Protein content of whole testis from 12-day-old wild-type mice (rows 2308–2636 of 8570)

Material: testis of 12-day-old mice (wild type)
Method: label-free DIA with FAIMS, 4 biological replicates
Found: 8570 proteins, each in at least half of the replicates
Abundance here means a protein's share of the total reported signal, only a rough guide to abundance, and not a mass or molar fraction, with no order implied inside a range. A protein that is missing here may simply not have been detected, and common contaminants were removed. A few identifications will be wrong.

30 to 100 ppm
Aladin (Aaas) [P58742]; Angio-associated migratory protein (Aamp) [Q3TJ22]; Alanyl-tRNA editing protein Aarsd1 (Aarsd1) [Q3THG9]; ATP-binding cassette sub-family F member 3 (Abcf3) [Q8K268]; Acyl-CoA-binding domain-containing protein 5 (Acbd5) [Q5XG73]; Fatty acid CoA ligase Acsl3 (Acsl3) [Q9CZW4]; 2-aminoethanethiol dioxygenase (Ado) [Q6PDY2]; Protein argonaute-1 (Ago1) [Q8CJG1]; Aldo-keto reductase family 1, member C-like (Akr1cl) [Q3UXL1]; RAC-beta serine/threonine-protein kinase (Akt2) [Q60823]; CD166 antigen (Alcam) [Q61490]; Protein AMBP (Ambp) [Q07456]; Cotranscriptional regulator ARB2A (Arb2a) [Q3TNH5]; Brefeldin A-inhibited guanine nucleotide-exchange protein 2 (Arfgef2) [A2A5R2]; Rho GTPase-activating protein 17 (Arhgap17) [Q3UIA2]; E3 ubiquitin-protein ligase ARIH1 (Arih1) [Q9Z1K5]; ADP-ribosylation factor-like protein 2 (Arl2) [Q9D0J4]; Acid ceramidase (Asah1) [Q9WV54].
Set1/Ash2 histone methyltransferase complex subunit ASH2 (Ash2l) [Q91X20]; Tether containing UBX domain for GLUT4 (Aspscr1) [Q8VBT9]; Ankyrin repeat, SAM and basic leucine zipper domain-containing protein 1 (Asz1) [Q8VD46]; Atlastin-2 (Atl2) [Q6PA06]; ATP synthase F(0) complex subunit g, mitochondrial (Atp5mg) [Q9CPQ8]; V-type proton ATPase subunit S1 (Atp6ap1) [Q9R1Q9]; V-type proton ATPase 116 kDa subunit a 1 (Atp6v0a1) [Q9Z1G4]; BAR/IMD domain-containing adapter protein 2 (Baiap2) [Q8BKX1]; BMS1 homolog, ribosome assembly protein (Yeast) (Bms1) [Q6PGF5]; Ribosome biogenesis protein BRX1 homolog (Brix1) [Q9DCA5]; Carbonic anhydrase 2 (Ca2) [P00920]; Carbonic anhydrase 5B, mitochondrial (Ca5b) [Q9QZA0]; Calcium/calmodulin-dependent protein kinase type II subunit delta (Camk2d) [Q6PHZ2]; Calpain-1 catalytic subunit (Capn1) [O35350]; Calpain-2 catalytic subunit (Capn2) [O08529]; Core-binding factor subunit beta (Cbfb) [Q08024]; Carbonyl reductase [NADPH] 2 (Cbr2) [P08074]; Coiled-coil domain-containing protein 124 (Ccdc124) [Q9D8X2].
Cyclin-K (Ccnk) [O88874]; Ubiquitin-conjugating enzyme E2 R1 (Cdc34) [Q8CFI2]; Serine/threonine-protein kinase MRCK alpha (Cdc42bpa) [Q3UU96]; Centromere-associated protein E (Cenpe) [Q6RT24]; MICOS complex subunit Mic25 (Chchd6) [Q91VN4]; Charged multivesicular body protein 1a (Chmp1a) [Q921W0]; Charged multivesicular body protein 2a (Chmp2a) [Q9DB34]; Charged multivesicular body protein 7 (Chmp7) [Q8R1T1]; ATP-dependent Clp protease proteolytic subunit, mitochondrial (Clpp) [O88696]; Coronin-2A (Coro2a) [Q8C0P5]; Cyclic AMP-responsive element-binding protein 1 (Creb1) [Q01147]; Protein CREG1 (Creg1) [O88668]; Tyrosine-protein kinase CSK (Csk) [P41241]; Cystatin-C (Cst3) [P21460]; RNA polymerase-associated protein CTR9 homolog (Ctr9) [Q62018]; Cathepsin Z (Ctsz) [Q9WUU7]; Pre-mRNA-splicing factor CWC22 homolog (Cwc22) [Q8C5N3]; CWF19-like protein 1 (Cwf19l1) [Q8CI33].
DDB1- and CUL4-associated factor 8 (Dcaf8) [Q8N7N5]; Probable ATP-dependent RNA helicase DDX27 (Ddx27) [Q921N6]; Dihydroorotate dehydrogenase (quinone), mitochondrial (Dhodh) [O35435]; Dehydrogenase/reductase SDR family member 4 (Dhrs4) [Q99LB2]; Protein diaphanous homolog 2 (Diaph2) [O70566]; Disks large-associated protein 4 (Dlgap4) [B1AZP2]; DnaJ homolog subfamily A member 3, mitochondrial (Dnaja3) [Q99M87]; DnaJ homolog subfamily B member 1 (Dnajb1) [Q9QYJ3]; Dermatopontin (Dpt) [Q9QZZ6]; Protein dpy-30 homolog (Dpy30) [Q99LT0]; D-aminoacyl-tRNA deacylase 1 (Dtd1) [Q9DD18]; Dystrobrevin beta (Dtnb) [O70585]; tRNA-dihydrouridine(47) synthase [NAD(P)(+)]-like (Dus3l) [Q91XI1]; 3-beta-hydroxysteroid-Delta(8),Delta(7)-isomerase (Ebp) [P70245]; Enhancer of mRNA-decapping protein 3 (Edc3) [Q8K2D3]; Polycomb protein EED (Eed) [Q921E6]; EH domain-containing protein 4 (Ehd4) [Q9EQP2]; Eukaryotic translation initiation factor 1A (Eif1a) [Q60872].
Engulfment and cell motility protein 1 (Elmo1) [Q8BPU7]; Embigin (Emb) [P21995]; ER membrane protein complex subunit 3 (Emc3) [Q99KI3]; Endoplasmic reticulum membrane protein complex subunit 7 (Emc7) [Q9EP72]; Emerin (Emd) [O08579]; Ribosomal RNA small subunit methyltransferase NEP1 (Emg1) [O35130]; Echinoderm microtubule-associated protein-like 2 (Eml2) [Q7TNG5]; Epoxide hydrolase 1 (Ephx1) [Q9D379]; Exocyst complex component 5 (Exoc5) [Q3TPX4]; Exosome complex component MTR3 (Exosc6) [Q8BTW3]; Exosome complex component RRP43 (Exosc8) [Q9D753]; Fumarylacetoacetase (Fah) [P35505]; Soluble lamin-associated protein of 75 kDa (Fam169a) [Q5XG69]; Protein FAM234A (Fam234a) [Q8C0Z1]; Protein FAM3C (Fam3c) [Q91VU0]; Protein FAM50A (Fam50a) [Q9WV03]; Peptidyl-prolyl cis-trans isomerase FKBP8 (Fkbp8) [O35465]; Filamin-B (Flnb) [Q80X90].
pre-rRNA 2'-O-ribose RNA methyltransferase FTSJ3 (Ftsj3) [Q9DBE9]; Tissue alpha-L-fucosidase (Fuca1) [Q99LJ1]; GTPase-activating protein and VPS9 domain-containing protein 1 (Gapvd1) [Q6PAR5]; Transcriptional repressor p66-beta (Gatad2b) [Q8VHR5]; Glutaryl-CoA dehydrogenase, mitochondrial (Gcdh) [Q60759]; Golgi to ER traffic protein 4 homolog (Get4) [Q9D1H7]; Geranylgeranyl pyrophosphate synthase (Ggps1) [Q9WTN0]; Beta-galactosidase-1-like protein 3 (Glb1l3) [A2RSQ1]; Glutaredoxin-related protein 5, mitochondrial (Glrx5) [Q80Y14]; Cytokine-like nuclear factor N-PAC (Glyr1) [Q922P9]; Predicted gene 4779 (Gm4779) [A0A1B0GR91]; Guanine nucleotide-binding protein G(i) subunit alpha-1 (Gnai1) [B2RSH2]; N-acetylglucosamine-6-sulfatase (Gns) [Q8BFR4]; Golgin subfamily A member 2 (Golga2) [Q921M4]; Golgin subfamily A member 5 (Golga5) [Q9QYE6]; Golgi autoantigen, golgin subfamily b, macrogolgin 1 (Golgb1) [E9PVZ8]; Golgi phosphoprotein 3 (Golph3) [Q9CRA5]; Golgi reassembly-stacking protein 2 (Gorasp2) [Q99JX3].
G patch domain-containing protein 11 (Gpatch11) [Q3UFS4]; Glypican-4 (Gpc4) [P51655]; Gephyrin (Gphn) [Q8BUV3]; Alanine aminotransferase 2 (Gpt2) [Q8BGT5]; General transcription factor IIH subunit 2 (Gtf2h2) [Q9JIB4]; GTP-binding protein 1 (Gtpbp1) [O08582]; GDH/6PGL endoplasmic bifunctional protein (H6pd) [Q8CFX1]; Huntingtin-interacting protein 1 (Hip1) [Q8VD75]; Heat shock 70 kDa protein 12A (Hspa12a) [Q8K0U4]; Huntingtin-interacting protein K (Hypk) [Q9CR41]; Immediate early response 3-interacting protein 1 (Ier3ip1) [Q9CR20]; Intraflagellar transport protein 25 homolog (Ift25) [Q9D6H2]; Insulin-like growth factor 2 mRNA-binding protein 1 (Igf2bp1) [O88477]; Immunoglobulin heavy variable 1-22 (Ighv1-22) [A0A075B5U7]; Immunoglobulin kappa constant (Igkc) [P01837]; U3 small nucleolar ribonucleoprotein protein IMP3 (Imp3) [Q921Y2]; Phosphatidylinositol 3,4,5-trisphosphate 5-phosphatase 2 (Inppl1) [Q6P549]; Integrator complex subunit 7 (Ints7) [Q7TQK1].
Importin-11 (Ipo11) [Q8K2V6]; Integrin alpha-V (Itgav) [P43406]; Inositol 1,4,5-trisphosphate-gated calcium channel ITPR1 (Itpr1) [P11881]; Protein Jade-3 (Jade3) [Q6IE82]; KN motif and ankyrin repeat domain-containing protein 2 (Kank2) [Q8BX02]; Kinesin-like protein KIF2C (Kif2c) [Q922S8]; Kinesin light chain 1 (Klc1) [O88447]; HMW kininogen-II (Kng2) [Q6S9I3]; Kinectin (Ktn1) [Q61595]; Legumain (Lgmn) [O89017]; Lipoma-preferred partner homolog (Lpp) [Q8BFW7]; Large subunit GTPase 1 homolog (Lsg1) [Q3UM18]; U6 snRNA-associated Sm-like protein LSm1 (Lsm1) [Q8VC85]; Lymphocyte antigen 6K (Ly6k) [Q9CWP4]; Cell growth-regulating nucleolar protein (Lyar) [Q08288]; Protein LZIC (Lzic) [Q8K3C3]; MAP kinase-activating death domain protein (Madd) [Q80U28]; Dolichyl-diphosphooligosaccharide--protein glycosyltransferase subunit MAGT1 (Magt1) [Q9CQY5].
Alpha-mannosidase 2 (Man2a1) [P27046]; Dual specificity mitogen-activated protein kinase kinase 4 (Map2k4) [P47809]; Mitogen-activated protein kinase kinase kinase kinase 4 (Map4k4) [P97820]; Mediator of RNA polymerase II transcription subunit 24 (Med24) [Q99K74]; 7SK snRNA methylphosphate capping enzyme (Mepce) [Q8K3A9]; MICOS complex subunit MIC13 (Micos13) [Q8R404]; Protein MON2 homolog (Mon2) [Q80TL7]; ATPase MORC2A (Morc2a) [Q69ZX6]; Macrophage mannose receptor 1 (Mrc1) [Q61830]; Large ribosomal subunit protein bL17m (Mrpl17) [Q9D8P4]; Large ribosomal subunit protein uL18m (Mrpl18) [Q9CQL5]; Small ribosomal subunit protein bS1m (Mrps28) [Q9CY16]; Small ribosomal subunit protein mS34 (Mrps34) [Q9JIK9]; Small ribosomal subunit protein uS7m (Mrps7) [Q80X85]; Small ribosomal subunit protein uS9m (Mrps9) [Q9D7N3]; Methionine-R-sulfoxide reductase B3, mitochondrial (Msrb3) [Q8BU85]; Bifunctional methylenetetrahydrofolate dehydrogenase/cyclohydrolase, mitochondrial (Mthfd2) [P18155]; Myotrophin (Mtpn) [P62774].
Mevalonate kinase (Mvk) [Q9R008]; Major vault protein (Mvp) [Q9EQK5]; Unconventional myosin-Ib (Myo1b) [P46735]; N-alpha-acetyltransferase 11 (Naa11) [Q3UX61]; N-alpha-acetyltransferase 35, NatC auxiliary subunit (Naa35) [Q6PHQ8]; NGFI-A-binding protein 2 (Nab2) [Q61127]; Protein NATD1 (Natd1) [Q9DBW3]; NAD(P)H-hydrate epimerase (Naxe) [Q8K4Z3]; NADH dehydrogenase [ubiquinone] 1 alpha subcomplex subunit 12 (Ndufa12) [Q7TMF3]; NADH dehydrogenase [ubiquinone] 1 beta subcomplex subunit 9 (Ndufb9) [Q9CQJ8]; Adaptin ear-binding coat-associated protein 1 (Necap1) [Q9CR95]; Nuclear transcription factor, X-box binding-like 1 (Nfxl1) [E9Q8I7]; NHL repeat-containing protein 2 (Nhlrc2) [Q8BZW8]; Protein Niban 1 (Niban1) [Q3UW53]; Deaminated glutathione amidase (Nit1) [Q8VDK1]; NACHT, LRR and PYD domains-containing protein 4C (Nlrp4c) [Q3TKR3]; 60S ribosomal export protein NMD3 (Nmd3) [Q99L48]; Nitric oxide synthase-interacting protein (Nosip) [Q9D6T0].
Nuclear respiratory factor 1 (Nrf1) [Q9WU00]; Ribosome biogenesis protein NSA2 homolog (Nsa2) [Q9CR47]; NudC domain-containing protein 1 (Nudcd1) [Q6PIP5]; Diphosphoinositol polyphosphate phosphohydrolase 2 (Nudt4) [Q8R2U6]; Nuclear pore complex protein Nup133 (Nup133) [Q8R0G9]; Nuclear pore membrane glycoprotein 210 (Nup210) [Q9QY81]; Nucleoporin p58/p45 (Nup58) [Q8R332]; Nuclear pore complex protein Nup88 (Nup88) [Q8CEC0]; oxoglutarate dehydrogenase (succinyl-transferring) (Ogdhl) [B2RXT3]; Opioid growth factor receptor (Ogfr) [Q99PG2]; ORM1-like protein 2 (Ormdl2) [Q9CQZ0]; Protein OS-9 (Os9) [Q8K2C7]; tRNA N6-adenosine threonylcarbamoyltransferase (Osgep) [Q8BWU5]; Osteoclast-stimulating factor 1 (Ostf1) [Q62422]; Esterase OVCA2 (Ovca2) [Q9D7E3]; Ig kappa chain V-V region HP R16.7 (P01644); Poly(ADP-ribose) glycohydrolase (Parg) [O88622]; Lymphokine-activated killer T-cell-originated protein kinase (Pbk) [Q9JJ78].
Propionyl-CoA carboxylase beta chain, mitochondrial (Pccb) [Q99MN9]; Phosducin-like protein 3 (Pdcl3) [Q8BVF2]; Sister chromatid cohesion protein PDS5 homolog B (Pds5b) [Q4VA53]; Peroxisomal membrane protein PEX14 (Pex14) [Q9R0A0]; GPI-anchor transamidase component PIGU (Pigu) [Q8K358]; Phosphoinositide 3-kinase regulatory subunit 4 (Pik3r4) [Q8VD65]; Phosphatidylinositol transfer protein alpha isoform (Pitpna) [P53810]; Pyridoxal phosphate homeostasis protein (Plpbp) [Q9Z2Y8]; Plastin-3 (Pls3) [Q99K51]; Phosphomannomutase 2 (Pmm2) [Q9Z2M7]; Protein O-glucosyltransferase 2 (Poglut2) [Q9JHP7]; Polymerase delta-interacting protein 2 (Poldip2) [Q91VA6]; Polymerase delta-interacting protein 3 (Poldip3) [Q8BG81]; Nuclear inhibitor of protein phosphatase 1 (Ppp1r8) [Q8R3G1]; Serine/threonine-protein phosphatase 2B catalytic subunit beta isoform (Ppp3cb) [P48453]; Serine/threonine-protein phosphatase 6 regulatory subunit 1 (Ppp6r1) [Q7TSI3]; cAMP-dependent protein kinase catalytic subunit beta (Prkacb) [P68181]; cAMP-dependent protein kinase type II-alpha regulatory subunit (Prkar2a) [P12367].
Probable threonine protease PRSS50 (Prss50) [Q8BLH5]; Phosphoserine phosphatase (Psph) [Q99LS3]; Prostaglandin E synthase 2 (Ptges2) [Q8BWM0]; Tyrosine-protein phosphatase non-receptor type 12 (Ptpn12) [P35831]; Pumilio homolog 3 (Pum3) [Q8BKS9]; Partner of Y14 and mago (Pym1) [Q8CHP5]; Ras-related protein Rab-9A (Rab9a) [Q9R0M6]; Rab GTPase-activating protein 1 (Rabgap1) [A2AWA9]; Guanine nucleotide exchange factor MSS4 (Rabif) [Q91X96]; Ral GTPase-activating protein subunit beta (Ralgapb) [Q8BQZ4]; Retinoblastoma-binding protein 5 (Rbbp5) [Q8BX09]; Pre-mRNA-splicing factor RBM22 (Rbm22) [Q8BHS3]; RNA-binding protein 34 (Rbm34) [Q8C5L7]; RNA-binding protein with multiple splicing (Rbpms) [Q9WVB0]; Reticulocalbin-3 (Rcn3) [Q8BH97]; Transcription factor p65 (Rela) [Q04207]; RAB11-binding protein RELCH (Relch) [Q148V7]; Reproductive homeobox 2A (Rhox2a) [Q9D4Y3].
Telomere-associated protein RIF1 (Rif1) [Q6PR54]; E3 ubiquitin-protein ligase RING2 (Rnf2) [Q9CQJ4]; mRNA cap guanine-N(7) methyltransferase (Rnmt) [Q9D0L8]; Aminopeptidase B (Rnpep) [Q8VCT3]; Ribosome production factor 2 homolog (Rpf2) [Q9JJ80]; Protein RUFY3 (Rufy3) [Q9D394]; Small COPII coat GTPase SAR1A (Sar1a) [P36536]; Sterol regulatory element-binding protein cleavage-activating protein (Scap) [Q6GQT6]; Lysosome membrane protein 2 (Scarb2) [O35114]; Sentrin-specific protease 3 (Senp3) [Q9EP97]; Endophilin-A1 (Sh3gl2) [Q62420]; Endophilin-B1 (Sh3glb1) [Q9JK48]; Leucine-rich repeat protein SHOC-2 (Shoc2) [O88520]; Paired amphipathic helix protein Sin3b (Sin3b) [Q62141]; NAD-dependent protein deacetylase sirtuin-2 (Sirt2) [Q8VDQ8]; Monocarboxylate transporter 1 (Slc16a1) [P53986]; Long-chain fatty acid transport protein 3 (Slc27a3) [O88561]; SWI/SNF-related matrix-associated actin-dependent regulator of chromatin subfamily A member 4 (Smarca4) [Q3TKT4].
Survival of motor neuron-related-splicing factor 30 (Smndc1) [Q8BGT7]; Sorting nexin-18 (Snx18) [Q91ZR2]; Sorting nexin-9 (Snx9) [Q91VH2]; Sterol O-acyltransferase 1 (Soat1) [Q61263]; Spindlin-1 (Spin1) [Q61142]; SPRY domain-containing protein 4 (Spryd4) [Q91WK1]; S1 RNA-binding domain-containing protein 1 (Srbd1) [Q497V5]; Serine/arginine-rich splicing factor 10 (Srsf10) [Q9R0U0]; Cohesin subunit SA-1 (Stag1) [Q9D3E6]; Serine/threonine-protein kinase 10 (Stk10) [O55098]; Serine/threonine-protein kinase 24 (Stk24) [Q99KH8]; Serine/threonine-protein kinase 4 (Stk4) [Q9JI11]; Syntaxin-binding protein 2 (Stxbp2) [Q64324]; SURP and G-patch domain-containing protein 1 (Sugp1) [Q8CH02]; ATP-dependent RNA helicase SUPV3L1, mitochondrial (Supv3l1) [Q80YD1]; Switch-associated protein 70 (Swap70) [Q6A028]; DNA repair protein SWI5 homolog (Swi5) [Q8K3D3]; Symplekin (Sympk) [Q80X82].
Transcription initiation factor TFIID subunit 10 (Taf10) [Q8K0H5]; Transcription initiation factor TFIID subunit 6 (Taf6) [Q62311]; Transcription initiation factor TFIID subunit 7 (Taf7) [Q9R1C0]; Tapasin (Tapbp) [Q9R233]; TBC1 domain family member 1 (Tbc1d1) [Q60949]; TBC1 domain family member 15 (Tbc1d15) [Q9CXF4]; Tubulin-specific chaperone C (Tbcc) [Q8VCN9]; Transducin beta-like protein 3 (Tbl3) [Q8C4J7]; Treacle protein (Tcof1) [O08784]; Tudor and KH domain-containing protein (Tdrkh) [Q80VL1]; Testis-expressed protein 10 (Tex10) [Q3URQ0]; Transforming growth factor-beta-induced protein ig-h3 (Tgfbi) [P82198]; THO complex subunit 1 (Thoc1) [Q8R3N6]; THO complex subunit 2 (Thoc2) [B1AZI6]; THO complex subunit 5 homolog (Thoc5) [Q8BKT7]; Mitochondrial import inner membrane translocase subunit Tim23 (Timm23) [Q9WTQ8]; Mitochondrial import inner membrane translocase subunit Tim8 A (Timm8a1) [Q9WVA2]; Mitochondrial import inner membrane translocase subunit Tim9 (Timm9) [Q9WV98].
TIP41-like protein (Tiprl) [Q8BH58]; Transducin-like enhancer protein 1 (Tle1) [Q62440]; Transducin-like enhancer protein 3 (Tle3) [Q08122]; Transmembrane protein 87A (Tmem87a) [Q8BXN9]; Tropomodulin-3 (Tmod3) [Q9JHJ0]; Target of EGR1 protein 1 (Toe1) [Q9D2E2]; Toll-interacting protein (Tollip) [Q9QZ06]; Mitochondrial import receptor subunit TOM22 homolog (Tomm22) [Q9CPQ3]; Tubulin polymerization-promoting protein family member 3 (Tppp3) [Q9CRB6]; Transformer-2 protein homolog alpha (Tra2a) [Q6PFR5]; Trafficking protein particle complex subunit 1 (Trappc1) [Q5NCF2]; Trafficking protein particle complex subunit 2-like protein (Trappc2l) [Q9JME7]; Trafficking protein particle complex subunit 5 (Trappc5) [Q9CQA1]; Tetratricopeptide repeat protein 1 (Ttc1) [Q91Z38]; Thioredoxin reductase 3 (Txnrd3) [Q99MD6]; Ubiquitin-associated domain-containing protein 2 (Ubac2) [Q8R1K1]; Ubiquitin-associated protein 2 (Ubap2) [Q91VX2]; Putative E3 ubiquitin-protein ligase UBR7 (Ubr7) [Q8BU04].
UBX domain-containing protein 7 (Ubxn7) [Q6P5G6]; Protein unc-45 homolog A (Unc45a) [Q99KD5]; Ubiquitin carboxyl-terminal hydrolase 4 (Usp4) [P35123]; Small subunit processome component 20 homolog (Utp20) [Q5XG71]; Deubiquitinating protein VCPIP1 (Vcpip1) [Q8CDG3]; Vacuolar ATPase assembly protein VMA22 (Vma22) [Q8VE99]; Vacuolar protein sorting-associated protein 26B (Vps26b) [Q8C0E2]; Vacuolar protein sorting-associated protein 52 homolog (Vps52) [Q8C754]; Serine/threonine-protein kinase VRK3 (Vrk3) [Q8K3G5]; Wings apart-like protein homolog (Wapl) [Q65Z40]; WD repeat domain 36 (Wdr36) [Q3TAQ9]; WAP four-disulfide core domain protein 1 (Wfdc1) [Q9ESH5]; ATPase WRNIP1 (Wrnip1) [Q91XU0]; Pre-mRNA-splicing factor SYF1 (Xab2) [Q9DCD2]; Transcriptional coactivator YAP1 (Yap1) [P46938]; YLP motif-containing protein 1 (Ylpm1) [Q9R0I7]; Transcriptional repressor protein YY1 (Yy1) [Q00899]; Zinc finger CCCH domain-containing protein 11A (Zc3h11a) [Q6NZF1].
DBF4-type zinc finger-containing protein 2 homolog (Zdbf2) [Q5SS00]; Zinc finger protein 512 (Znf512) [Q69Z99]; Zinc finger protein 638 (Znf638) [Q61464]; Centromere/kinetochore protein zw10 homolog (Zw10) [O54692]; Zyxin (Zyx) [Q62523].